# SRI Sorcin in Sus scrofa

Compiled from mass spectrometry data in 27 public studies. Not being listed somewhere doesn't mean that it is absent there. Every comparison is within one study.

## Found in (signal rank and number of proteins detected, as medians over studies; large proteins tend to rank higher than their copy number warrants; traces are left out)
  lung; #200 of 4600 (1 study)
  proximal colon; #190 of 3500 (1 study)
  caudate nucleus; #390 of 5100 (1 study)
  distal colon; #320 of 3200 (1 study)
  liver; #430 of 5600 (1 study)
  peripheral blood mononuclear cells; #330 of 2800 (1 study)
  airway leukocytes; #320 of 2400 (1 study)
  cerebral cortex; #470 of 4600 (1 study)
  stomach pylorus; #440 of 3000 (1 study)
  lung lower lobe; #470 of 3200 (1 study)
  lung; #550 of 4200 (2 studies, 520 to 570)
  lung upper lobe; #500 of 2900 (1 study)
  heart left ventricle; #580 of 3500 (1 study)
  granulosa cells; #680 of 4300 (1 study)
  pancreas; #900 of 6500 (2 studies, 860 to 940)
  pancreatic ductal organoids; #1100 of 8300 (1 study)
  cecum; #820 of 3500 (1 study)
  endometrium; #1000 of 5100 (1 study)
  pituitary gland; #1200 of 6400 (1 study)
  jejunum; #870 of 3500 (1 study)
  right atrium; #1100 of 5200 (1 study)
  jejunum; #540 of 1300 (1 study)
  left atrium; #1100 of 5200 (1 study)
  fermented sausage (Sus scrofa with Lactococcus lactis); #670 of 1900 (1 study)
  sperm; #650 of 1800 (1 study)
  ileum; #1000 of 3300 (1 study)
  right ventricle; #1300 of 5000 (1 study)
  duodenum; #1100 of 3500 (1 study)
  left ventricle; #1400 of 5000 (1 study)
  jejunum (Sus scrofa domesticus with Porcine epidemic diarrhea virus); #700 of 1300 (1 study)
  longissimus dorsi muscle; #1500 of 5100 (1 study)
  artery; #1000 of 2100 (1 study)
  anterior pituitary cells; #1800 of 6400 (1 study)
  breast; #1100 of 2200 (1 study)
  skeletal muscle; #1600 of 3000 (1 study)

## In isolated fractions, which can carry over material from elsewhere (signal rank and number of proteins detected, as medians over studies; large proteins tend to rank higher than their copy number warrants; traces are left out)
  gastric parietal cells, tubulovesicles; #140 of 2400 (1 study)
  gastric parietal cells, stimulation-associated vesicles; #160 of 2400 (1 study)
  seminal plasma, extracellular vesicles; #260 of 1700 (2 studies, 190 to 320)
  kidney, cytosol; #360 of 1600 (1 study)

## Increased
  Duchenne muscular dystrophy model (DMD exon 52 deletion) vs wild type [skeletal muscle (tibialis cranialis) of 3.5-month-old pigs]: 1.8× (n=3)

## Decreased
  PEDV infection vs uninfected control [jejunum of 7-day-old piglets]: 1.8× (n=7)
  6 months vs 0 months old, large-body Lijiang pigs [longissimus dorsi muscle of large-body Lijiang pigs]: 2.3× (n=3)
  6 months vs 0 months old, small-body Lijiang pigs [longissimus dorsi muscle of small-body Lijiang pigs]: 1.8× (n=3)